Title: gus1, Probable glutamate--tRNA ligase, cytoplasmic, Schizosaccharomyces pombe

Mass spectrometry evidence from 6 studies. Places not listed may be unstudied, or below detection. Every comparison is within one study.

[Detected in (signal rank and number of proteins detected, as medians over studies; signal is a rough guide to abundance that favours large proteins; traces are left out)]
  cultured cells; no. 200 of 1800 (4 studies, 89 to 310)

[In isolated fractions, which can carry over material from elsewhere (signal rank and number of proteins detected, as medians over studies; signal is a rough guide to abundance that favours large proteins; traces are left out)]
  cultured cells, culture medium; no. 190 of 2800 (1 study)

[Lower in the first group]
  phosphate-free medium for 8 h vs before starvation — Schizosaccharomyces pombe whole-cell lysates — 1.4-fold
  phosphate-free medium for 12 h vs before starvation — Schizosaccharomyces pombe whole-cell lysates — 1.6-fold
  phosphate-free medium for 24 h vs before starvation — Schizosaccharomyces pombe whole-cell lysates — 2-fold